== Lta Lymphotoxin-alpha in Mus musculus ==

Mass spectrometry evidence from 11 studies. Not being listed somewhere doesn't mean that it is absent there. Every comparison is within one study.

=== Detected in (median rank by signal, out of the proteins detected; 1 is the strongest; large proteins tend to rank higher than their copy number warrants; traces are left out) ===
γδT17 cells: rank 2300 of 6100 (1 study)
cytotoxic T cells: rank 3900 of 5900 (2 studies, 3500 to 4300)
CD8+ T cells: rank 4400 of 6900 (4 studies, 2700 to 4700)

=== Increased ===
CD3/CD28 activation for 24 h vs non-stimulated, empty vector — primary CD4+ T cells from mice transduced with an empty vector — 10-fold (n=4)
CD3/CD28 activation for 48 h vs non-stimulated, empty vector — primary CD4+ T cells from mice transduced with an empty vector — 7.8-fold (n=4)
D-alpha-hydroxybutyrate vs control — activated CD8+ T cells isolated from spleen and lymph nodes of mice — 4.6-fold (n=3)
CD3/CD28 stimulation for 48 h vs not stimulated, Foxk1 knockout — CD8+ T cells from wild-type mice — quantified only in KO 48 h (n=4)
4.5 h anti-CD3 restimulation vs IL-2 only, wild type — in vitro activated cytotoxic T lymphocytes from mouse, maintained in IL-2 — 3.1-fold (n=4)
hypoxia vs normoxia, wild type — murine T cells — 4.2-fold (n=4)

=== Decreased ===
Usp30 knockout vs wild type, both restimulated with anti-CD3 for 4.5 h — in vitro activated cytotoxic T lymphocytes from mouse, maintained in IL-2 — 3.5-fold (n=4)
cycloheximide vs none, during 4.5 h anti-CD3 restimulation, wild type — in vitro activated cytotoxic T lymphocytes from mouse, maintained in IL-2 — 26-fold (n=4)
cycloheximide vs none, during 4.5 h anti-CD3 restimulation, Usp30 knockout — in vitro activated cytotoxic T lymphocytes from mouse, maintained in IL-2 — 8-fold (n=4)